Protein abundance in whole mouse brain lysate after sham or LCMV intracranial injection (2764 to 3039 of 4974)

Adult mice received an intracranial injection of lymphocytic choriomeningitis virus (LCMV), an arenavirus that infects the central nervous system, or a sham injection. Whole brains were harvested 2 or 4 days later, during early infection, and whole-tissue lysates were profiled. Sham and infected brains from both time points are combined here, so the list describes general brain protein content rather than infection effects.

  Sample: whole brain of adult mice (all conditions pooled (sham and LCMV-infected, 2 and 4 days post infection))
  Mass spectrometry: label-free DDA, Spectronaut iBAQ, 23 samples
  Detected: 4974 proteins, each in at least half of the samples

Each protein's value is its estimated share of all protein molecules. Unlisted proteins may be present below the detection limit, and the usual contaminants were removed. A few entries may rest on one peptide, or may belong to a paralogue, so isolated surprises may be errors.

Rank	Gene	Description	Amount (ppm)	Seen in
2764	Stk38l	Serine/threonine-protein kinase 38-like	11	23/23
2765	Trim32	E3 ubiquitin-protein ligase TRIM32	11	23/23
2766	Get4	Golgi to ER traffic protein 4 homolog	11	23/23
2767	Ppox	Protoporphyrinogen oxidase	11	23/23
2768	Zwint	Outer kinetochore KNL1 complex subunit ZWINT	11	23/23
2769	G6pc3	Glucose-6-phosphatase 3	11	23/23
2770	Armcx3	Armadillo repeat-containing X-linked protein 3	11	23/23
2771	Syt11	Synaptotagmin-11	11	23/23
2772	Dpm3	Dolichol-phosphate mannosyltransferase subunit 3	11	23/23
2773	Mmd2	Monocyte to macrophage differentiation factor 2	11	23/23
2774	Ntmt1	N-terminal Xaa-Pro-Lys N-methyltransferase 1	11	23/23
2775	Ago2	Protein argonaute-2	11	23/23
2776	Pigt	GPI-anchor transamidase component PIGT	11	23/23
2777	Ndufaf5	Arginine-hydroxylase NDUFAF5, mitochondrial	11	23/23
2778	Cmc1	COX assembly mitochondrial protein homolog	11	23/23
2779	Selenoo	Protein adenylyltransferase SelO, mitochondrial	11	23/23
2780	Carmil2	Capping protein, Arp2/3 and myosin-I linker protein 2	11	23/23
2781	Hddc2	5'-deoxynucleotidase HDDC2	11	23/23
2782	Cav2	Caveolin-2	11	23/23
2783	Nisch	Nischarin	11	23/23
2784	Slc7a8	Large neutral amino acids transporter small subunit 2	11	23/23
2785	Thtpa	Thiamine-triphosphatase	11	23/23
2786	Nipal3	NIPA-like protein 3	11	23/23
2787	Prpf31	U4/U6 small nuclear ribonucleoprotein Prp31	11	23/23
2788	Vps4b	Vacuolar protein sorting-associated protein 4B	11	23/23
2789	Ubr4	E3 ubiquitin-protein ligase UBR4	11	23/23
2790	Pelo	Protein pelota homolog	11	23/23
2791	Acp6	Lysophosphatidic acid phosphatase type 6	11	23/23
2792	Pten	Phosphatidylinositol 3,4,5-trisphosphate 3-phosphatase and dual-specificity protein phosphatase PTEN	11	23/23
2793	Cds1	Phosphatidate cytidylyltransferase 1	11	23/23
2794	Gpt2	Alanine aminotransferase 2	11	23/23
2795	Hikeshi	Protein Hikeshi	11	23/23
2796	Glb1	Beta-galactosidase	11	23/23
2797	Tmem106b	Transmembrane protein 106B	11	23/23
2798	Snx16	Sorting nexin-16	11	23/23
2799	Trappc14	Trafficking protein particle complex subunit 14	11	23/23
2800	As3mt	Arsenite methyltransferase	11	23/23
2801	Numb	Protein numb homolog	11	23/23
2802	Ugt8	2-hydroxyacylsphingosine 1-beta-galactosyltransferase	11	23/23
2803	Glyr1	Glyoxylate reductase 1 homolog	11	23/23
2804	Rab30	Ras-related protein Rab-30	11	23/23
2805	Pym1	Partner of Y14 and mago	11	23/23
2806	Katnal1	Katanin p60 ATPase-containing subunit A-like 1	11	23/23
2807	Plxna1	Plexin-A1	11	23/23
2808	Cab39l	Calcium-binding protein 39-like	11	23/23
2809	Ankrd34a	Ankyrin repeat domain 34A	11	23/23
2810	Gdpgp1	GDP-D-glucose phosphorylase 1	11	23/23
2811	Ccdc51	Mitochondrial potassium channel	11	23/23
2812	Mvd	Diphosphomevalonate decarboxylase	11	23/23
2813	Faim2	Protein lifeguard 2	11	23/23
2814	Ctnnbl1	Beta-catenin-like protein 1	11	23/23
2815	Tmed8	Protein TMED8	11	23/23
2816	Klhl22	Kelch-like protein 22	11	23/23
2817	Chchd10	Coiled-coil-helix-coiled-coil-helix domain-containing 10	11	23/23
2818	Mt2	Metallothionein-2	11	23/23
2819	Safb2	Scaffold attachment factor B2	11	23/23
2820	Csdc2	Cold shock domain-containing protein C2	11	23/23
2821	Cnbp	CCHC-type zinc finger nucleic acid binding protein	11	23/23
2822	Cdk18	Cyclin-dependent kinase 18	11	23/23
2823	Srsf6	Serine/arginine-rich splicing factor 6	11	23/23
2824	Rps6ka5	Ribosomal protein S6 kinase alpha-5	11	23/23
2825	Q8VE95	UPF0598 protein C8orf82 homolog	11	23/23
2826	Cbs	Cystathionine beta-synthase	11	23/23
2827	Wdr82	WD repeat-containing protein 82	11	23/23
2828	Mrpl24	Large ribosomal subunit protein uL24m	11	23/23
2829	Sphk2	Sphingosine kinase 2	11	23/23
2830	Abhd17b	Alpha/beta hydrolase domain-containing protein 17B	11	23/23
2831	Pgap1	GPI inositol-deacylase	11	23/23
2832	Tpr	Nucleoprotein TPR	11	23/23
2833	Arhgef12	Rho guanine nucleotide exchange factor 12	11	23/23
2834	Gm2a	Ganglioside GM2 activator	11	23/23
2835	Arhgap32	Rho GTPase-activating protein 32	10	23/23
2836	Wdr41	WD repeat-containing protein 41	10	23/23
2837	Tbrg4	FAST kinase domain-containing protein 4	10	23/23
2838	Commd3	COMM domain-containing protein 3	10	23/23
2839	Gmds	GDP-mannose 4,6 dehydratase	10	23/23
2840	Rab33a	Ras-related protein Rab-33A	10	23/23
2841	Serpinb9	Leukocyte elastase inhibitor	10	23/23
2842	Bag3	BAG family molecular chaperone regulator 3	10	23/23
2843	Vasp	Vasodilator-stimulated phosphoprotein	10	23/23
2844	Taok2	Serine/threonine-protein kinase TAO2	10	23/23
2845	Armc8	Armadillo repeat-containing protein 8	10	23/23
2846	Cyp2j9	Cytochrome P450 CYP2J9	10	23/23
2847	Pdlim5	ENH isoform 1b	10	23/23
2848	Gabra6	Gamma-aminobutyric acid receptor subunit alpha-6	10	22/23
2849	Igbp1	Immunoglobulin-binding protein 1	10	23/23
2850	Mrpl15	Large ribosomal subunit protein uL15m	10	23/23
2851	Tnc	Tenascin	10	23/23
2852	Cr1l	Complement component receptor 1-like protein	10	23/23
2853	Cox20	Cytochrome c oxidase assembly protein COX20, mitochondrial	10	23/23
2854	Ifitm3	Interferon-induced transmembrane protein 3	10	23/23
2855	Sarm1	NAD(+) hydrolase SARM1	10	23/23
2856	Fam210b	Protein FAM210B, mitochondrial	10	23/23
2857	Smpd3	Sphingomyelin phosphodiesterase 3	10	23/23
2858	Mrpl9	Large ribosomal subunit protein bL9m	10	23/23
2859	Slc39a7	Zinc transporter SLC39A7	10	23/23
2860	Arfgef3	Brefeldin A-inhibited guanine nucleotide-exchange protein 3	10	23/23
2861	Gm21985	Predicted gene 21985	10	23/23
2862	Commd2	COMM domain-containing protein 2	10	23/23
2863	Cfdp1	Craniofacial development protein 1	10	23/23
2864	Ssr3	Translocon-associated protein subunit gamma	10	23/23
2865	Ecsit	Evolutionarily conserved signaling intermediate in Toll pathway, mitochondrial	10	23/23
2866	Nipa1	Magnesium transporter NIPA1	10	23/23
2867	Abcb1a	ATP-dependent translocase ABCB1	10	23/23
2868	Creld1	Protein disulfide isomerase Creld1	10	23/23
2869	Ythdf2	YTH domain-containing family protein 2	10	23/23
2870	Stat3	Signal transducer and activator of transcription 3	10	23/23
2871	Map2k7	Dual specificity mitogen-activated protein kinase kinase 7	10	23/23
2872	Serpini1	Neuroserpin	10	23/23
2873	Pmm2	Phosphomannomutase 2	10	23/23
2874	Rwdd1	RWD domain-containing protein 1	10	23/23
2875	Zer1	Protein zer-1 homolog	10	23/23
2876	Pgm2	Phosphopentomutase	10	23/23
2877	Cep76	Centrosomal protein of 76 kDa	10	23/23
2878	Thyn1	Thymocyte nuclear protein 1	10	23/23
2879	Sardh	Sarcosine dehydrogenase, mitochondrial	10	23/23
2880	Paox	Peroxisomal N(1)-acetyl-spermine/spermidine oxidase	10	23/23
2881	Pin4	Peptidyl-prolyl cis-trans isomerase NIMA-interacting 4	10	23/23
2882	Kalrn	Kalirin	9.9	23/23
2883	Rmnd1	Required for meiotic nuclear division protein 1 homolog	9.9	23/23
2884	Tusc3	Dolichyl-diphosphooligosaccharide--protein glycosyltransferase subunit TUSC3	9.9	23/23
2885	Pon2	Serum paraoxonase/arylesterase 2	9.9	23/23
2886	Tprkb	EKC/KEOPS complex subunit Tprkb	9.9	23/23
2887	Msmo1	Methylsterol monooxygenase 1	9.9	23/23
2888	Rwdd4	RWD domain-containing protein 4	9.9	23/23
2889	Tbc1d15	TBC1 domain family member 15	9.9	23/23
2890	Snapc2	snRNA-activating protein complex subunit 2	9.8	23/23
2891	Nudt16l1	Tudor-interacting repair regulator protein	9.8	23/23
2892	Rims4	Regulating synaptic membrane exocytosis protein 4	9.8	23/23
2893	Sec23b	Protein transport protein Sec23B	9.8	23/23
2894	Kctd4	BTB/POZ domain-containing protein KCTD4	9.8	23/23
2895	Sval3	Prolactin-induced protein	9.7	23/23
2896	Maip1	m-AAA protease-interacting protein 1, mitochondrial	9.7	23/23
2897	Sypl	Synaptophysin-like protein	9.7	23/23
2898	Acap2	Arf-GAP with coiled-coil, ANK repeat and PH domain-containing protein 2	9.7	23/23
2899	Mrpl34	Large ribosomal subunit protein bL34m	9.7	23/23
2900	Ube4a	Ubiquitin conjugation factor E4 A	9.6	23/23
2901	Flnb	Filamin-B	9.6	23/23
2902	Slc12a9	Solute carrier family 12 member 9	9.6	23/23
2903	Trappc12	Trafficking protein particle complex subunit 12	9.6	23/23
2904	Inpp5j	Phosphatidylinositol 4,5-bisphosphate 5-phosphatase A	9.6	23/23
2905	Trim46	Tripartite motif-containing protein 46	9.6	23/23
2906	Xpo5	Exportin-5	9.6	23/23
2907	Rusf1	RUS family member 1	9.6	23/23
2908	Tph2	Tryptophan 5-hydroxylase 2	9.5	23/23
2909	Arih1	E3 ubiquitin-protein ligase ARIH1	9.5	23/23
2910	Washc1	WASH complex subunit 1	9.5	23/23
2911	Retreg2	Reticulophagy regulator 2	9.5	23/23
2912	Eno3	Beta-enolase	9.5	23/23
2913	Zmpste24	CAAX prenyl protease 1 homolog	9.5	23/23
2914	Eps8	Epidermal growth factor receptor kinase substrate 8	9.5	23/23
2915	Sirt3	NAD-dependent protein deacetylase sirtuin-3	9.5	23/23
2916	Hdac6	Protein deacetylase HDAC6	9.5	23/23
2917	Elfn2	Protein phosphatase 1 regulatory subunit 29	9.5	23/23
2918	Brinp1	BMP/retinoic acid-inducible neural-specific protein 1	9.4	23/23
2919	Hid1	Protein HID1	9.4	23/23
2920	Fxn	Frataxin, mitochondrial	9.4	23/23
2921	Ctps2	CTP synthase 2	9.4	23/23
2922	Kcnq2	Potassium voltage-gated channel subfamily KQT member 2	9.4	23/23
2923	Mrpl21	Large ribosomal subunit protein bL21m	9.4	23/23
2924	Eif2b2	Translation initiation factor eIF2B subunit beta	9.4	23/23
2925	Anpep	Aminopeptidase N	9.4	23/23
2926	Adi1	Acireductone dioxygenase	9.4	23/23
2927	C1qtnf4	Complement C1q tumor necrosis factor-related protein 4	9.4	23/23
2928	Rprd1a	Regulation of nuclear pre-mRNA domain-containing protein 1A	9.3	23/23
2929	Rtl8b	CAAX box 1 homolog A (Human)	9.3	23/23
2930	Cyth1	Cytohesin-1	9.3	23/23
2931	Plpp6	Polyisoprenoid diphosphate/phosphate phosphohydrolase PLPP6	9.3	23/23
2932	Glra1	Glycine receptor subunit alpha-1	9.3	23/23
2933	Fmn2	Formin-2	9.3	23/23
2934	Mprip	Myosin phosphatase Rho-interacting protein	9.3	23/23
2935	Specc1	Cytospin-B	9.3	23/23
2936	Dhx30	ATP-dependent RNA helicase DHX30	9.2	23/23
2937	Jagn1	Protein jagunal homolog 1	9.2	23/23
2938	Commd9	COMM domain-containing protein 9	9.2	23/23
2939	Zdhhc5	Palmitoyltransferase ZDHHC5	9.2	23/23
2940	Gm49510	Predicted gene, 49510	9.2	23/23
2941	Ccz1	Vacuolar fusion protein CCZ1 homolog	9.2	23/23
2942	Sgpl1	Sphingosine-1-phosphate lyase 1	9.2	23/23
2943	Slc25a15	Mitochondrial ornithine transporter 1	9.2	23/23
2944	Bet1	BET1 homolog	9.2	23/23
2945	Slc25a40	Mitochondrial glutathione transporter SLC25A40	9.2	23/23
2946	Gale	UDP-glucose 4-epimerase	9.1	23/23
2947	Nol3	Nucleolar protein 3	9.1	23/23
2948	Pgbd5	PiggyBac transposable element-derived protein 5	9.1	23/23
2949	Mcat	Malonyl-CoA-acyl carrier protein transacylase, mitochondrial	9.1	23/23
2950	Serpinb1b	Leukocyte elastase inhibitor B	9.1	23/23
2951	Gjc2	Gap junction gamma-2 protein	9.1	23/23
2952	Ddhd2	Triacylglycerol hydrolase DDHD2	9	23/23
2953	Prkag2	5'-AMP-activated protein kinase subunit gamma-2	9	23/23
2954	Camlg	Guided entry of tail-anchored proteins factor CAMLG	9	23/23
2955	Kcmf1	E3 ubiquitin-protein ligase KCMF1	9	23/23
2956	B3gat3	Galactosylgalactosylxylosylprotein 3-beta-glucuronosyltransferase 3	9	23/23
2957	Wdr20	WD repeat-containing protein 20	9	23/23
2958	Slc25a13	Electrogenic aspartate/glutamate antiporter SLC25A13, mitochondrial	9	23/23
2959	Epb41l3	Band 4.1-like protein 3	9	23/23
2960	Ube2j1	Ubiquitin-conjugating enzyme E2 J1	9	23/23
2961	Memo1	Protein MEMO1	9	23/23
2962	Cnot9	CCR4-NOT transcription complex subunit 9	9	23/23
2963	Nid2	Nidogen-2	8.9	23/23
2964	Ssu72	RNA polymerase II subunit A C-terminal domain phosphatase SSU72	8.9	23/23
2965	Arl15	ADP-ribosylation factor-like protein 15	8.9	23/23
2966	Nop10	H/ACA ribonucleoprotein complex subunit 3	8.9	23/23
2967	Cstf2	Cleavage stimulation factor subunit 2	8.9	23/23
2968	Ttpal	Alpha-tocopherol transfer protein-like	8.9	23/23
2969	Oxa1l	Mitochondrial inner membrane protein OXA1L	8.9	23/23
2970	Was	Actin nucleation-promoting factor WAS	8.9	23/23
2971	Supv3l1	ATP-dependent RNA helicase SUPV3L1, mitochondrial	8.9	23/23
2972	Cdc16	Cell division cycle protein 16 homolog	8.9	23/23
2973	Tnpo2	Transportin-2	8.9	23/23
2974	Tstd3	Thiosulfate sulfurtransferase/rhodanese-like domain-containing protein 3	8.9	23/23
2975	Pde4d	Phosphodiesterase	8.8	23/23
2976	Irgm1	Immunity-related GTPase family M protein 1	8.8	23/23
2977	Grm7	Metabotropic glutamate receptor 7	8.8	23/23
2978	Dst	Dystonin	8.8	23/23
2979	Fads1	Acyl-CoA (8-3)-desaturase	8.8	23/23
2980	Stambp	STAM-binding protein	8.8	23/23
2981	Mrpl46	Large ribosomal subunit protein mL46	8.8	23/23
2982	Spon1	Spondin-1	8.7	23/23
2983	Usp39	Ubiquitin carboxyl-terminal hydrolase 39	8.7	23/23
2984	Washc5	WASH complex subunit 5	8.7	23/23
2985	Kcnd3	A-type voltage-gated potassium channel KCND3	8.7	23/23
2986	Ppp2cb	Serine/threonine-protein phosphatase 2A catalytic subunit beta isoform	8.7	23/23
2987	Bmerb1	bMERB domain-containing protein 1	8.7	23/23
2988	AW551984	Expressed sequence AW551984	8.7	23/23
2989	Cyp51a1	Lanosterol 14-alpha demethylase	8.7	23/23
2990	Seh1l	Nucleoporin SEH1	8.7	23/23
2991	Dmwd	Dystrophia myotonica WD repeat-containing protein	8.7	23/23
2992	Fam171a2	Protein FAM171A2	8.7	23/23
2993	Znf512	Zinc finger protein 512	8.7	23/23
2994	Sec62	Translocation protein SEC62	8.6	23/23
2995	Stx17	Syntaxin-17	8.6	23/23
2996	Zbed5	SCAN domain containing 3	8.6	23/23
2997	Umps	Uridine 5'-monophosphate synthase	8.6	23/23
2998	Vps26c	Vacuolar protein sorting-associated protein 26C	8.6	23/23
2999	Ubash3b	Ubiquitin-associated and SH3 domain-containing protein B	8.6	23/23
3000	Rbm25	RNA-binding protein 25	8.6	23/23
3001	Mrpl53	Large ribosomal subunit protein mL53	8.6	23/23
3002	Mrps18b	Small ribosomal subunit protein mS40	8.6	23/23
3003	Vwa1	von Willebrand factor A domain-containing protein 1	8.6	23/23
3004	Wdr44	WD repeat-containing protein 44	8.6	23/23
3005	Cpne3	Copine-3	8.6	23/23
3006	Vps13c	Intermembrane lipid transfer protein VPS13C	8.6	23/23
3007	Mrps36	28S ribosomal protein S36, mitochondrial	8.5	23/23
3008	Atp13a1	Endoplasmic reticulum transmembrane helix translocase	8.5	23/23
3009	Hectd3	E3 ubiquitin-protein ligase HECTD3	8.5	23/23
3010	Bag4	BAG family molecular chaperone regulator 4	8.5	23/23
3011	Elp2	Elongator complex protein 2	8.5	23/23
3012	Map7	Ensconsin	8.5	23/23
3013	Coq8a	Atypical kinase COQ8A, mitochondrial	8.5	23/23
3014	Ralgapb	Ral GTPase-activating protein subunit beta	8.5	23/23
3015	Gcn1	Stalled ribosome sensor GCN1	8.5	23/23
3016	Nudt18	8-oxo-dGDP phosphatase NUDT18	8.5	23/23
3017	Mrs2	Magnesium transporter MRS2 homolog, mitochondrial	8.5	23/23
3018	Uckl1	Uridine-cytidine kinase-like 1	8.4	23/23
3019	Ephb1	Ephrin type-B receptor 1	8.4	23/23
3020	Plekha5	Pleckstrin homology domain-containing, family A member 5	8.4	23/23
3021	Afg1l	AFG1-like ATPase	8.4	23/23
3022	Svip	Small VCP/p97-interacting protein	8.4	23/23
3023	Plekhb1	Pleckstrin homology domain-containing family B member 1	8.4	23/23
3024	Nup205	Nucleoporin 205	8.4	23/23
3025	Sugp2	SURP and G-patch domain-containing protein 2	8.4	23/23
3026	Pde12	2',5'-phosphodiesterase 12	8.4	23/23
3027	Adcy1	Adenylate cyclase type 1	8.4	23/23
3028	Elp5	Elongator complex protein 5	8.4	23/23
3029	Mrps30	Large ribosomal subunit protein mL65	8.4	23/23
3030	Sipa1l1	Signal-induced proliferation-associated 1-like protein 1	8.4	23/23
3031	Gpaa1	GPI-anchor transamidase component GPAA1	8.3	23/23
3032	Ccar1	Cell division cycle and apoptosis regulator protein 1	8.3	23/23
3033	Ube3c	Ubiquitin-protein ligase E3C	8.3	23/23
3034	Pls1	Plastin-1	8.3	23/23
3035	Supt5h	Transcription elongation factor SPT5	8.3	23/23
3036	Smdt1	Essential MCU regulator, mitochondrial	8.3	23/23
3037	Qrsl1	Glutamyl-tRNA(Gln) amidotransferase subunit A, mitochondrial	8.3	23/23
3038	Rhoc	Rho-related GTP-binding protein RhoC	8.3	23/23
3039	Ccdc93	Coiled-coil domain-containing protein 93	8.3	23/23